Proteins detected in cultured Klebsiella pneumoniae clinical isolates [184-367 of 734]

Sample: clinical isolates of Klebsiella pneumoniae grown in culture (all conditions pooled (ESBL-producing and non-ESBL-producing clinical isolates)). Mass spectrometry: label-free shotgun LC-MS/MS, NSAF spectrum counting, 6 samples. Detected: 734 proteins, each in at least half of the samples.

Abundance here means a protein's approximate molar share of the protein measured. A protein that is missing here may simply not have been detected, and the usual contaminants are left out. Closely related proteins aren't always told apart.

gene	description	share (%)	seen_in
uspF	Stress-induced protein, ATP-binding protein (A0A087FL06_KLEVA)	0.16	4/6
adk	Adenylate kinase (A0A0B7GEX4_KLEVA)	0.16	6/6
yfdX	Uncharacterized protein (A6TE93_KLEP7)	0.16	6/6
slyA_3	Transcriptional regulator SlyA (A0A081IHS0_KLEPN)	0.16	5/6
fis	DNA-binding protein Fis (A0A060VKI7_KLEPN)	0.16	6/6
rpsO	30S ribosomal protein S15 (A0A087FVV9_KLEVA)	0.16	5/6
metQ	Lipoprotein (A0A060VDT1_KLEPN)	0.16	6/6
gldA	Glycerol dehydrogenase, NAD (A0A0B7GGF1_KLEVA)	0.16	6/6
SK89_05155	Secreted protein (A0A0J2GNJ9_KLEOX)	0.16	4/6
serC	Phosphoserine aminotransferase (A0A060VGD1_KLEPN)	0.16	6/6
AM345_00085	Glutaredoxin (A0A094XMX4_KLEAE)	0.16	3/6
rpiA	Ribose-5-phosphate isomerase A (A0A060VKC9_KLEPN)	0.16	6/6
galE	GalE protein (A0A060VFG0_KLEPN)	0.16	6/6
KpST82_1130		0.15	6/6
KPNJ1_03821	Galactose-1-phosphate uridylyltransferase (A0A0E1CH56_KLEPN)	0.15	6/6
wrbA	NAD(P)H dehydrogenase (quinone) (A0A087FHJ9_KLEVA)	0.15	6/6
frr	Ribosome-recycling factor (A0A087FUN9_KLEVA)	0.15	6/6
cynT	Carbonic anhydrase (A0A087FNY8_KLEVA)	0.15	6/6
KPNJ1_05030	Peptidyl-prolyl cis-trans isomerase (A0A0E1CKM3_KLEPN)	0.15	6/6
sucB	Dihydrolipoyllysine-residue succinyltransferase component of 2-oxoglutarate dehydrogenase complex (A0A060VK37_KLEPN)	0.15	6/6
grpE	Protein GrpE (A0A080SXB3_KLEPN)	0.15	6/6
glyA	Serine hydroxymethyltransferase (A0A060VR18_KLEPN)	0.15	6/6
gmhA	Phosphoheptose isomerase (A0A060VF19_KLEPN)	0.15	6/6
eco	Ecotin (A0A0B7GLU9_KLEVA)	0.14	6/6
rraA	Regulator of ribonuclease activity A (A0A087FNB7_KLEVA)	0.14	5/6
greA	Transcription elongation factor GreA (A0A087FVX5_KLEVA)	0.14	6/6
bcp	Thiol peroxidase, thioredoxin-dependent (A0A087FSA8_KLEVA)	0.14	6/6
osmY_1	Lipoprotein (A0A080SWK1_KLEPN)	0.14	5/6
rof	Modulator of Rho-dependent transcription termination (A0A087FUM1_KLEVA)	0.14	4/6
SK89_00747	HIT-like protein hinT (A0A0J2G891_KLEOX)	0.14	3/6
btuE	Thioredoxin/glutathione peroxidase BtuE (A0A0H3FZL1_KLEAK)	0.14	6/6
budC	Acetoin reductase (A0A087FK61_KLEVA)	0.14	5/6
sdhB	Succinate dehydrogenase iron-sulfur subunit (A0A087FKI8_KLEVA)	0.14	6/6
cpxR	DNA-binding response regulator (A0A087FNB3_KLEVA)	0.14	6/6
KPNJ1_03218		0.14	4/6
rbfA	Ribosome-binding factor A (A0A087FVW1_KLEVA)	0.14	5/6
AC791_17105	Cytochrome b562 (A0A0L0AID1_9ENTR)	0.14	5/6
KPNJ1_02244	UTP--glucose-1-phosphate uridylyltransferase (A0A0E1CCT0_KLEPN)	0.13	5/6
cysK	Cysteine synthase (A0A094X3W4_KLEAE)	0.13	6/6
gapA	Glyceraldehyde-3-phosphate dehydrogenase (A0A060VGY2_KLEPN)	0.13	6/6
modA	Molybdate ABC transporter substrate-binding protein (A0A086ID55_KLEPN)	0.13	6/6
minD	Site-determining protein (A0A060VKS9_KLEPN)	0.13	6/6
nusB	Transcription antitermination protein NusB (A0A087FUL4_KLEVA)	0.13	5/6
uspE	UspE protein (A0A060VNJ2_KLEPN)	0.13	6/6
KpST82_3456	Arsenate reductase (A0A060VJ16_KLEPN)	0.13	5/6
groL	60 kDa chaperonin (A0A087FTN2_KLEVA)	0.13	6/6
yhcB	Inner membrane protein YhcB (A0A086IV82_KLEPN)	0.13	6/6
rpsA	30S ribosomal protein S1 (A0A060VLB7_KLEPN)	0.13	6/6
eda	Multifunctional 2-keto-3-deoxygluconate 6-phosphate aldolase and 2-keto-4-hydroxyglutarate aldolase and oxaloacetate decarboxylase (A0A087FRS7_KLEVA)	0.13	6/6
W1DW58	Low molecular weight protein-tyrosine-phosphatase Wzb (W1DW58_KLEPN)	0.13	5/6
gap	Glyceraldehyde-3-phosphate dehydrogenase (A0A145NNZ4_KLEAE)	0.13	6/6
ppiB	Peptidyl-prolyl cis-trans isomerase (A0A060VFH0_KLEPN)	0.13	5/6
talB	Transaldolase (A0A087FQ61_KLEVA)	0.13	6/6
phoN	Acid phosphatase (A0A0B7G7J5_KLEVA)	0.13	6/6
glnH	GlnH protein (A0A060VL17_KLEPN)	0.13	6/6
sucD	Succinate--CoA ligase	0.13	6/6
seqA	Negative modulator of initiation of replication (A0A0B7G9W9_KLEVA)	0.13	6/6
TE10_10610	Membrane protein (A0A0B5IZZ0_RAOOR)	0.13	4/6
yjbJ	CsbD family protein (A0A087FPK4_KLEVA)	0.12	6/6
fbaB	Fructose-bisphosphate aldolase (A0A0B7GKM4_KLEVA)	0.12	6/6
agp	Glucose-1-phosphatase/inositol phosphatase (A0A087FHK1_KLEVA)	0.12	6/6
mog	Mog protein (A0A060VDK3_KLEPN)	0.12	6/6
W1E0N2	Uncharacterized protein (W1E0N2_KLEPN)	0.12	4/6
yeeX	Pole-localizer protein TmaR	0.12	4/6
folX	D-erythro-7,8-dihydroneopterin triphosphate 2'-epimerase and dihydroneopterin aldolase (A0A087FJ75_KLEVA)	0.12	5/6
rpsF	30S ribosomal protein S6 (A0A087FSP3_KLEVA)	0.12	3/6
ihfA	Integration host factor subunit alpha (A0A087FQ20_KLEVA)	0.12	5/6
TE10_21940	S-ribosylhomocysteine lyase (A0A0B5IPW8_RAOOR)	0.12	6/6
AGG09_16180	Peptidyl-prolyl cis-trans isomerase (A0A086ILP4_KLEPN)	0.12	6/6
slyD	Peptidyl-prolyl cis-trans isomerase (A0A087FT81_KLEVA)	0.12	4/6
BU230_39360	Protein of uncharacterized function (DUF1451) (A0A170YZ79_KLEPN)	0.12	6/6
dapA	4-hydroxy-tetrahydrodipicolinate synthase (A0A087FSA6_KLEVA)	0.12	6/6
purA	Adenylosuccinate synthetase (A0A060VJI3_KLEPN)	0.12	6/6
galM	Aldose 1-epimerase (A0A1C3Q271_KLEPN)	0.12	5/6
nirD	Nitrite reductase small subunit (A0A094XNF5_KLEAE)	0.12	5/6
AGG09_29370	Glutamine amidotransferase (A0A098C9A7_KLEPN)	0.11	6/6
artI	Arginine transporter subunit periplasmic-binding component of ABC superfamily (A0A0B7G8M7_KLEVA)	0.11	6/6
cisY	Citrate synthase (A0A060VLS3_KLEPN)	0.11	6/6
yggE	26 kDa periplasmic immunogenic protein (A0A060VEM0_KLEPN)	0.11	6/6
rcsB	Transcriptional regulatory protein RcsB (A0A087FPU0_KLEVA)	0.11	6/6
cbpA	Curved DNA-binding protein (A6TH30_KLEP7)	0.11	6/6
atpA	ATP synthase subunit alpha (A0A0D1KF81_KLEAE)	0.11	6/6
SM87_04729	Outer membrane protein C (A0A0J4X5Z8_KLEPN)	0.11	6/6
crl	Sigma factor-binding protein Crl (A0A0B7GBI3_KLEVA)	0.11	4/6
lsrF_2	Phospho-2-dehydro-3-deoxyheptonate aldolase (A0A086IRU2_KLEPN)	0.11	6/6
serS	Serine--tRNA ligase (A0A060VG66_KLEPN)	0.11	6/6
nuoE	NADH-quinone oxidoreductase subunit NuoE (A0A087FIM6_KLEVA)	0.11	6/6
aspC	Aminotransferase (A0A0B7GBC3_KLEVA)	0.11	6/6
metK	S-adenosylmethionine synthase (A0A060VEL3_KLEPN)	0.11	6/6
rcsF	Outer membrane lipoprotein RcsF (A0A0E1CJ05_KLEPN)	0.11	4/6
argB	Acetylglutamate kinase (A0A060VLR0_KLEPN)	0.11	5/6
KPNJ1_03215	Enoyl-[acyl-carrier-protein] reductase	0.11	6/6
gcvT	Aminomethyltransferase (A0A060VEL4_KLEPN)	0.11	6/6
gldA	Glycerol dehydrogenase (A0A0B5IF29_RAOOR)	0.11	6/6
manA	Mannose-6-phosphate isomerase (A0A060VI64_KLEPN)	0.11	6/6
deoD	Purine nucleoside phosphorylase DeoD-type (A0A087FRC4_KLEVA)	0.11	6/6
pgk	Phosphoglycerate kinase (A0A0D1MZW8_KLEAE)	0.11	6/6
atpD	ATP synthase subunit beta (A0A087FRL6_KLEVA)	0.11	6/6
AC791_15630	Membrane protein (A0A0L0AQW3_9ENTR)	0.11	5/6
ilvE	Branched-chain-amino-acid aminotransferase (A0A060VDZ3_KLEPN)	0.11	6/6
pgk	Phosphoglycerate kinase (A0A0B7GHU0_KLEVA)	0.1	6/6
lpdA	Dihydrolipoyl dehydrogenase (A0A081IPB9_KLEPN)	0.1	6/6
KVR801_460039	Thioredoxin-like protein (A0A0B7GD27_KLEVA)	0.1	5/6
sucC	Succinate--CoA ligase	0.1	6/6
zapA	Cell division protein ZapA (A0A060VEL7_KLEPN)	0.1	6/6
def	Peptide deformylase (A0A076P500_KLEPN)	0.1	6/6
glnB	Nitrogen regulatory protein P-II (A0A087FSG6_KLEVA)	0.1	5/6
ybaK	Cys-tRNA(Pro)/Cys-tRNA(Cys) deacylase (A0A081IH79_KLEPN)	0.1	5/6
mipA	MipA protein (A0A060VNZ1_KLEPN)	0.1	6/6
lpoB	Penicillin-binding protein activator LpoB (A0A060VGW6_KLEPN)	0.1	5/6
secG	Preprotein translocase band 1 subunit (A0A080SZE1_KLEPN)	0.1	5/6
dapD	2,3,4,5-tetrahydropyridine-2,6-dicarboxylate N-succinyltransferase (A0A087FUP5_KLEVA)	0.1	5/6
asd	Aspartate-semialdehyde dehydrogenase (A0A0B7G635_KLEVA)	0.099	6/6
ybiS	Uncharacterized protein (A6T6R4_KLEP7)	0.099	6/6
AGG09_23260	Dehydrogenase (A0A086IEV2_KLEPN)	0.099	5/6
manX	Fused mannose-specific PTS enzymes: IIA component IIB component (A0A0B7G3B8_KLEVA)	0.098	6/6
nadE	NH(3)-dependent NAD(+) synthetase (A0A060VME2_KLEPN)	0.098	6/6
atpG	ATP synthase gamma chain (A0A094XIY7_KLEAE)	0.097	6/6
ompF	Outer membrane protein F (A0A0B7GD58_KLEVA)	0.097	6/6
AN676_0308060	GalU regulator GalF (A0A023JM44_KLEPN)	0.096	6/6
galK	Galactokinase (A0A0B7GC13_KLEVA)	0.096	5/6
ppiA	Peptidyl-prolyl cis-trans isomerase (A0A087FT68_KLEVA)	0.096	5/6
pfkB	Phosphofructokinase (A0A060VL32_KLEPN)	0.094	6/6
rpsD	30S ribosomal protein S4 (A0A163ZEU2_KLEOX)	0.094	4/6
tsx	Nucleoside-specific channel-forming protein Tsx	0.094	6/6
deoB	Phosphopentomutase (A0A060VIS7_KLEPN)	0.094	6/6
fimA	Fimbrial subunit type 1 (A0A060GPS0_KLEPN)	0.094	4/6
pyrH	Uridylate kinase (A0A087FUP0_KLEVA)	0.094	6/6
KPNJ1_05661	Dihydropteroate synthase (A0A0E1CM69_KLEPN)	0.094	5/6
ydfG	Bifunctional NADP-dependent 3-hydroxy acid dehydrogenase/3-hydroxypropionate dehydrogenase YdfG (A0A087FJE7_KLEVA)	0.093	5/6
CWM98_34565	Ribose ABC transporter substrate-binding protein RbsB (Fragment) (A0A2N5A538_KLEVA)	0.093	3/6
TE10_04480	Peptidyl-prolyl cis-trans isomerase (A0A0B5IFW6_RAOOR)	0.091	5/6
rbsB	D-ribose transporter subunit periplasmic-binding compoent of ABC superfamily (A0A0B7G1Q0_KLEVA)	0.09	5/6
galU	UTP--glucose-1-phosphate uridylyltransferase (A0A0B7G3N3_KLEVA)	0.09	5/6
argT	Lysine/arginine/ornithine transporter subunit periplasmic-binding component of ABC superfamily (A0A087FJ82_KLEVA)	0.089	6/6
lamB2	Maltoporin (A0A060VKX1_KLEPN)	0.089	6/6
ydcL	DUF3313 domain-containing protein (A0A060VHH6_KLEPN)	0.088	5/6
yqhD	YqhD protein (A0A060VJS2_KLEPN)	0.088	6/6
glnA	Glutamine synthetase (A0A087FN25_KLEVA)	0.087	6/6
murQ	MurQ protein (A0A060VI95_KLEPN)	0.087	6/6
AGG09_03525	NAD(P) nitroreductase (A0A086I5W1_KLEPN)	0.087	6/6
frdB	Succinate dehydrogenase iron-sulfur subunit (A0A060VPW4_KLEPN)	0.087	6/6
tolB	Tol-Pal system protein TolB (A0A060VK28_KLEPN)	0.085	5/6
osmY	Molecular chaperone OsmY (A0A0B7GBR0_KLEVA)	0.085	6/6
AN676_0307965	UDP-glucose 6-dehydrogenase (A0A023JM94_KLEPN)	0.085	6/6
AM345_18905	PTS glucose transporter subunit IIA (A0A094ZHL5_KLEAE)	0.085	6/6
folE	GTP cyclohydrolase 1 (A0A080SU53_KLEPN)	0.084	6/6
accA	Acetyl-coenzyme A carboxylase carboxyl transferase subunit alpha (A0A086I8V1_KLEPN)	0.084	6/6
elbB	Glyoxalase (A0A060VKA7_KLEPN)	0.084	6/6
yedY	Protein-methionine-sulfoxide reductase catalytic subunit MsrP (A0A060VKE1_KLEPN)	0.082	6/6
slyX	Protein SlyX (A0A087FT82_KLEVA)	0.082	3/6
speB	Agmatinase (A0A087FKN0_KLEVA)	0.082	6/6
oppA_2	Oligopeptide ABC transporter substrate-binding protein OppA (A0A081LW21_KLEPN)	0.081	6/6
hslV	ATP-dependent protease subunit HslV (A0A060VS65_KLEPN)	0.081	6/6
budC	BudC protein (A0A060VMF2_KLEPN)	0.08	4/6
dnaK	Chaperone protein DnaK (A0A060VDK0_KLEPN)	0.08	6/6
tpiA_2	Triosephosphate isomerase (A0A0G3S3H3_KLEOX)	0.08	3/6
KPNJ1_00208	Lipoprotein (A0A0E1CB15_KLEPN)	0.08	4/6
bamD	Outer membrane protein assembly factor BamD (A0A0B2INT2_KLEAE)	0.08	6/6
ribB	3,4-dihydroxy-2-butanone 4-phosphate synthase (A0A060VRT9_KLEPN)	0.08	5/6
sdhA	Succinate dehydrogenase flavoprotein subunit (A0A060VFH6_KLEPN)	0.079	6/6
yfbU	UPF0304 protein AN2335V1_4221	0.079	5/6
KpST82_2148	Aminopyrimidine aminohydrolase (A0A060VHS4_KLEPN)	0.079	6/6
aldB	Aldehyde dehydrogenase (A0A060VEA6_KLEPN)	0.077	6/6
KpST82_1898	Putative glucose-6-phosphate 1-epimerase (A0A060VH20_KLEPN)	0.077	6/6
tbpA	TbpA protein (A0A060VIM1_KLEPN)	0.077	6/6
gshB	Glutathione synthetase (A0A0C7KFT9_KLEPN)	0.076	5/6
cysH	Phosphoadenosine phosphosulfate reductase (A0A060VHT1_KLEPN)	0.076	5/6
AGG09_25520	Alpha-acetolactate decarboxylase (A0A081M5M5_KLEPN)	0.075	5/6
TE10_10200	Arginine ABC transporter substrate-binding protein (A0A0B5IRU9_RAOOR)	0.075	6/6
nagB	Glucosamine-6-phosphate deaminase (A0A087FKR4_KLEVA)	0.074	6/6
trxC	Putative thioredoxin-like protein (A6THE6_KLEP7)	0.074	5/6
fliY	Cystine transporter subunit periplasmic-binding component of ABC superfamily (A0A0B7G7U6_KLEVA)	0.074	6/6
pyrE	Orotate phosphoribosyltransferase (A0A087FLS3_KLEVA)	0.074	5/6
rpe	Ribulose-phosphate 3-epimerase (A0A0B7G6R1_KLEVA)	0.074	4/6
adhP	Alcohol dehydrogenase AdhP (A0A087FM09_KLEVA)	0.073	6/6
KPNJ1_01563	Dyp-type peroxidase family protein (A0A0E1CF09_KLEPN)	0.073	6/6
serA	D-3-phosphoglycerate dehydrogenase (A0A087FPM8_KLEVA)	0.072	5/6
tolC	TolC protein (A0A060VQ44_KLEPN)	0.072	6/6
purE	N5-carboxyaminoimidazole ribonucleotide mutase (A0A1S0WFP0_KLEPN)	0.072	3/6
wzi	Capsule assembly Wzi family protein (A0A024GW44_KLEPN)	0.072	6/6
panC	Pantothenate synthetase (A0A094XD98_KLEAE)	0.072	5/6
KPNJ1_03242	Sua5/YciO/YrdC/YwlC family protein (A0A0E1CKD3_KLEPN)	0.071	6/6
groEL	60 kDa chaperonin (A0A0L0AX90_9ENTR)	0.071	6/6